# Peptides secreted into culture medium by NOD mouse pancreatic islets

Islets were isolated from non-obese diabetic (NOD) mice, a spontaneous model of autoimmune type 1 diabetes, and kept in culture. The peptides released into the medium were then analysed by mass spectrometry. Beyond the standard mouse protein database, the search included hybrid insulin peptides, which fuse a proinsulin fragment to a fragment of another peptide and are recognised by diabetogenic T cells.

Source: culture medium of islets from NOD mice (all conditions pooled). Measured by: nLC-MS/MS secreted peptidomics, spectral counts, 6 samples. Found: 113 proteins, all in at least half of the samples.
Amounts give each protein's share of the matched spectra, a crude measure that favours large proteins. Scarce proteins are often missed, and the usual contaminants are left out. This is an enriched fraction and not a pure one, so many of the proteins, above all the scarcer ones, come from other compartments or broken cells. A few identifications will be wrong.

Id	Protein name	Amount (ppm)	Found in	Known location
Ins2	Insulin-2	170000	6/6	secreted
Gcg	Pro-glucagon	130000	6/6	secreted
Ins1	Insulin-1	130000	6/6	secreted
Chga	Chromogranin-A	110000	6/6	cytoplasmic vesicle and secretory vesicle
Sst	Somatostatin	58000	6/6	secreted
Scg2	Secretogranin-2	53000	6/6	secreted
Chgb	Secretogranin-1	40000	6/6	secreted
Iapp	Islet amyloid polypeptide	36000	6/6	secreted
Scg3	Secretogranin-3	32000	6/6	cytoplasmic vesicle and secretory vesicle
A01MHIP2050	HYBRID: mouse ins2C VAQLELGGGPGAGDLQTLAL-NAARDPNRESLDFLLV mouse IAPP (NOD)	25000	6/6	
Pcsk2	Neuroendocrine convertase 2	20000	6/6	cytoplasmic vesicle and secretory vesicle
Pyy	Peptide YY	13000	6/6	secreted
Scg5	Neuroendocrine protein 7B2	9500	6/6	secreted
A01MHIP2035	HYBRID: mouse ins2C DPQVAQLELGGGPGAGDLQT-TPVRSGTNPQMDKRKCNTAT mouse IAPP (NOD)	9300	6/6	
Pcsk1n	ProSAAS	9000	6/6	secreted and Golgi
Ucn3	Urocortin-3	6500	6/6	secreted
Pcsk1	Neuroendocrine convertase 1	6200	6/6	cytoplasmic vesicle and secretory vesicle
Cst3	Cystatin-C	5400	6/6	secreted
A01MHIP2603	HYBRID: mouse ins2C EVEDPQVAQLELGGGPGA-APVDNRDHNEEMVTRCIIEV mouse scg1	4200	6/6	
A01MHIP1053	HYBRID: mouse ins1C EVEDPQVEQLELGGS-QYDGVAELDQLLHYRKKADE mouse scg1	3500	6/6	
Rpl31	Large ribosomal subunit protein eL31	3200	6/6	cytoplasm
A01MHIP1057	HYBRID: mouse ins1C EVEDPQVEQLELGGSP-APVDNRDHNEEMVTRCIIEV mouse scg1	3100	6/6	
Rpl24	Large ribosomal subunit protein eL24	3000	6/6	cytoplasm
Hnrnpa2b1	Heterogeneous nuclear ribonucleoproteins A2/B1	3000	5/6	nucleus and nucleoplasm
Ppy	Pancreatic polypeptide prohormone	2900	5/6	secreted
Vgf	Neurosecretory protein VGF	2700	6/6	secreted and cytoplasmic vesicle
Rpl7	Large ribosomal subunit protein uL30	2600	6/6	cytoplasm
B2m	Beta-2-microglobulin	2500	6/6	secreted
2210010C04Rik	RIKEN cDNA 2210010C04 gene	2400	6/6	
Pdyn	Proenkephalin-B	2200	6/6	secreted
Rpl19	Large ribosomal subunit protein eL19	2000	5/6	cytoplasm
Rpl8	Large ribosomal subunit protein uL2	2000	6/6	cytoplasm
Rpl6	Large ribosomal subunit protein eL6	2000	6/6	cytoplasm and cytosol
Clu	Clusterin	1900	6/6	secreted and nucleus
Sec61b	Protein transport protein Sec61 subunit beta	1900	6/6	endoplasmic reticulum
A01MHIP1527	HYBRID: mouse ins2C VAQLELGGGPGAGDLQTLAL-EVEDPQVEQLELGGSPGDLQ mouse ins1	1900	6/6	
Rpl28	Large ribosomal subunit protein eL28	1600	5/6	cytoplasm
A01MHIP1620	HYBRID: mouse ins2C VAQLELGGGPGAGDLQTLAL-EVEDPQVAQLELGGGPGAGD mouse ins2	1600	6/6	
Rpl37a	Large ribosomal subunit protein eL43	1500	6/6	cytoplasm
Rpl35	Large ribosomal subunit protein uL29	1500	6/6	cytoplasm
A01MHIP1822	HYBRID: mouse ins2C EVEDPQVAQLELGGGPGAG-LEGEDDPDRSMKLSFRTRAY mouse chgA	1500	6/6	
Krt8	Keratin, type II cytoskeletal 8	1500	6/6	cytoplasm and nucleus
Krt18	Keratin, type I cytoskeletal 18	1500	6/6	nucleus and cytoplasm
A01MHIP1506	HYBRID: mouse ins2C EVEDPQVAQLELGGGPGAG-EVEDPQVEQLELGGSPGDLQ mouse ins1	1400	6/6	
Rpl7a	Large ribosomal subunit protein eL8	1400	6/6	cytoplasm
A01MHIP1959	HYBRID: mouse ins2C EVED-TPVRSGTNPQMDKRKCNTAT mouse IAPP (NOD)	1400	5/6	
Actb/Actg1	Actin, cytoplasmic 1	1400	4/6	cytoplasm and cytoskeleton
Rpl29	Large ribosomal subunit protein eL29	1300	6/6	cytoplasm
Rpl5	Large ribosomal subunit protein uL18	1300	6/6	cytoplasm and nucleus
Ptprn	Receptor-type tyrosine-protein phosphatase-like N	1200	4/6	membrane and cytoplasmic vesicle
A01MHIP2575	HYBRID: mouse ins2C EVEDPQVAQLELGGGP-QYDGVAELDQLLHYRKKADE mouse scg1	1200	6/6	
Hmgn2	Non-histone chromosomal protein HMG-17	1200	6/6	nucleus and cytoplasm
H2bc7/H2bc9/H2bc4	Histone H2B type 1-F/J/L	1200	6/6	nucleus and chromosome
Tmsb4x	Thymosin beta-4	1000	5/6	cytoplasm and cytoskeleton
A01MHIP518	HYBRID: mouse ins1C EVEDPQVEQLELGG-KCNTATCATQRLANFLVRSS mouse IAPP (NOD)	1000	4/6	
P4hb	Protein disulfide-isomerase	990	4/6	endoplasmic reticulum and melanosome
A01MHIP1153	HYBRID: mouse ins1C EVEDPQVEQLELGGSPGDLQ-APVDNRDHNEEMVTRCIIEV mouse scg1	990	5/6	
A01MHIP1998	HYBRID: mouse ins2C EVEDPQVAQLELG-NAARDPNRESLDFLLV mouse IAPP (NOD)	970	5/6	
Vim	Vimentin	960	6/6	cytoplasm and cytoskeleton
A01MHIP1962	HYBRID: mouse ins2C EVED-NAARDPNRESLDFLLV mouse IAPP (NOD)	960	5/6	
Pam	Peptidyl-glycine alpha-amidating monooxygenase	890	6/6	cytoplasmic vesicle and secretory vesicle membrane
Rps6	Small ribosomal subunit protein eS6	890	5/6	cytoplasm and nucleus
A01MHIP1515	HYBRID: mouse ins2C EDPQVAQLELGGGPGAGDLQ-EVEDPQVEQLELGGSPGDLQ mouse ins1	890	6/6	
Rpl37	Large ribosomal subunit protein eL37	870	4/6	cytoplasm
Rps8	Small ribosomal subunit protein eS8	850	5/6	cytoplasm and membrane
Rps29	Small ribosomal subunit protein uS14	850	5/6	cytoplasm and cytosol
Ncl	Nucleolin	850	6/6	nucleus and nucleolus
A01MHIP2585	HYBRID: mouse ins2C EVEDPQVAQLELGGGPG-QEKPQELTDQDQSQEESQEG mouse scg1	840	6/6	
Rpl38	Large ribosomal subunit protein eL38	840	6/6	cytoplasm
A01MHIP2020	HYBRID: mouse ins2C EVEDPQVAQLELGGGPGAG-KCNTATCATQRLANFLVRSS mouse IAPP (NOD)	830	5/6	
Igfbp7	Insulin-like growth factor-binding protein 7	800	6/6	secreted
Gnptg	N-acetylglucosamine-1-phosphotransferase subunit gamma	790	5/6	secreted and Golgi
A01MHIP2516	HYBRID: mouse ins2C EVEDPQVAQLELGG-PSPKESKEADVATVRLGEKR mouse scg1	770	5/6	
Dpysl2	Dihydropyrimidinase-related protein 2	760	5/6	cytoplasm and cytosol
Cpa1	Carboxypeptidase A1	740	6/6	secreted
Dnajc5	DnaJ homolog subfamily C member 5	720	6/6	cytoplasm and cytosol
Denr	Density-regulated protein	700	5/6	cytoplasm
A01MHIP11	HYBRID: mouse ins1C EVED-EVEDPQVEQLELGGSPGDLQ mouse ins1	700	4/6	
Spock1	Testican-1	680	6/6	secreted and extracellular space
Rpl23	Large ribosomal subunit protein uL14	680	5/6	cytoplasm
Rpl13	Large ribosomal subunit protein eL13	670	6/6	cytoplasm
Hmgn1	Non-histone chromosomal protein HMG-14	670	5/6	nucleus and cytoplasm
A01MHIP112	HYBRID: mouse ins1C EVEDPQVEQ-FVKQHLCGSHLVEALYLVCG mouse ins2	670	4/6	
Krt7	Keratin, type II cytoskeletal 7	620	4/6	
Rpl14	Large ribosomal subunit protein eL14	610	5/6	cytoplasm
Eln	Elastin	590	4/6	secreted and extracellular space
Srpra	Signal recognition particle receptor subunit alpha	590	5/6	endoplasmic reticulum
A01MHIP2470	HYBRID: mouse ins2C EVEDPQVAQLEL-NHPDSELESTANRHGEETEE mouse scg1	590	5/6	
A01MHIP1771	HYBRID: mouse ins2C EVEDPQVAQLELGG-WSRMDQLAKELTAEKRLEGE mouse chgA	570	4/6	
Lpl	Lipoprotein lipase	540	4/6	cell membrane and secreted
Ptprn2	Receptor-type tyrosine-protein phosphatase N2	520	3/6	cytoplasmic vesicle and secretory vesicle membrane
Cpb1	Carboxypeptidase B1 (Tissue), isoform CRA_b	490	4/6	
Nucb1	Nucleobindin-1	480	3/6	Golgi and cytoplasm
A01MHIP2699	HYBRID: mouse ins2C EDPQVAQLELGGGPGAGDLQ-APVDNRDHNEEMVTRCIIEV mouse scg1	480	3/6	
Ddrgk1	DDRGK domain-containing protein 1	450	4/6	endoplasmic reticulum
Spock2	Testican-2	420	3/6	secreted and extracellular space
A01MHIP2022	HYBRID: mouse ins2C EVEDPQVAQLELGGGPGAG-NAARDPNRESLDFLLV mouse IAPP (NOD)	400	4/6	
Rps25	Small ribosomal subunit protein eS25	390	4/6	cytoplasm
H1-4	Histone H1.4	380	4/6	nucleus and chromosome
A01MHIP657	HYBRID: mouse ins1C EVEDPQVEQLELGGSPGDLQ-TPVRSGSNPQMDKRKCNTAT mouse IAPP (BALB)	380	4/6	
Sorl1	Sortilin-related receptor	360	4/6	Golgi and endosome membrane
A01MHIP2019	HYBRID: mouse ins2C EVEDPQVAQLELGGGPGAG-TPVRSGTNPQMDKRKCNTAT mouse IAPP (NOD)	330	3/6	
Tmsb10	Thymosin beta-10	320	3/6	cytoplasm and cytoskeleton
Hnrnpu	Heterogeneous nuclear ribonucleoprotein U	300	3/6	nucleus and chromosome
A01MHIP146	HYBRID: mouse ins1C EVEDPQVEQLELGGSPGDLQ-EVEDPQVAQLELGGGPGAGD mouse ins2	270	3/6	
Rplp0	Large ribosomal subunit protein uL10	260	3/6	nucleus and cytoplasm
Rpl4	Large ribosomal subunit protein uL4	250	3/6	cytoplasm
Rpl32	Large ribosomal subunit protein eL32	240	3/6	cytoplasm
Cela3b	Chymotrypsin-like elastase family member 3B	240	3/6	
Col4a4	Collagen alpha-4(IV) chain	240	3/6	secreted and extracellular space
A01MHIP2675	HYBRID: mouse ins2C VEDPQVAQLELGGGPGAGDL-APVDNRDHNEEMVTRCIIEV mouse scg1	220	3/6	
A01MHIP2746	HYBRID: mouse ins2C DPQVAQLELGGGPGAGDLQT-ELENLAAMDLELQKIAEKFS mouse scg1	220	3/6	
A01MHIP104	HYBRID: mouse ins1C EVEDPQ-EVEDPQVAQLELGGGPGAGD mouse ins2	220	3/6	

Islet hormones and granule proteins, including insulin, proglucagon, chromogranin A, somatostatin, secretogranins and islet amyloid polypeptide, lead the list, and several hybrid insulin peptides were also found. Ribosomal proteins, hnRNP A2/B1 and Sec61 beta are present at low levels. These most likely come from damaged or dying cells in culture rather than from regulated secretion.